**pgrmc2 (Membrane-associated progesterone receptor component 2) in Danio rerio**

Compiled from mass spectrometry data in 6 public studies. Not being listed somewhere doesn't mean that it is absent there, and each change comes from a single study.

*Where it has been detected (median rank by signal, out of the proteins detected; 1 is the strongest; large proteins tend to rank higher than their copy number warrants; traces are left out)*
  embryo [rank 740 of 3800 (1 study)]
  liver [rank 960 of 5200 (1 study)]
  PAC2 cells [rank 1200 of 6400 (1 study)]
  sperm [rank 1200 of 4700 (1 study)]
  atrium [rank 1900 of 5300 (1 study)]
  ventricle [rank 1900 of 5000 (1 study)]
  larval trunk [rank 3500 of 5700 (1 study)]

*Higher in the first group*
  zebrafish PAC2 embryonic cell line cultured cells | day 14 (stationary phase) vs day 8 (exponential phase) | 1.6-fold (n=4)
  zebrafish PAC2 embryonic cell line cultured cells | day 28 (late stationary phase) vs day 4 (early exponential phase) | 2.3-fold (n=3)
  zebrafish PAC2 embryonic cell line cultured cells | day 18 (early stationary phase) vs day 7 (mid-exponential phase) | 1.8-fold (n=3)